== ISLR Immunoglobulin superfamily containing leucine-rich repeat protein in Macaca mulatta ==

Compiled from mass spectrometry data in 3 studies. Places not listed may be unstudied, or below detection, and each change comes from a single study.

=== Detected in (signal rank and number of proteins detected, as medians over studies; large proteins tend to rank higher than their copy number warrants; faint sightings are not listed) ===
- aortic arch [rank 610 of 4800 (1 study)]
- carotid artery [rank 810 of 4500 (1 study)]
- cerebrospinal fluid [rank 340 of 750 (1 study)]
- uterus [rank 1200 of 4800 (1 study)]
- femoral artery [rank 1200 of 3500 (1 study)]
- femoral vein [rank 1300 of 3300 (1 study)]
- fallopian tube [rank 2500 of 6400 (1 study)]
- skin of back [rank 2400 of 5300 (1 study)]
- facial skin [rank 1900 of 3400 (1 study)]
- lung [rank 2600 of 6200 (1 study)]
- ovary [rank 2200 of 4400 (1 study)]
- ileocecum [rank 2700 of 5300 (1 study)]
- cecum [rank 3400 of 6500 (1 study)]
- spleen [rank 3500 of 6400 (1 study)]
- stomach [rank 3600 of 6600 (1 study)]

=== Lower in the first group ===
- albumin-depleted amniotic fluid from pregnant rhesus macaques; gestation day 135 vs day 85: 1.4-fold (n=7)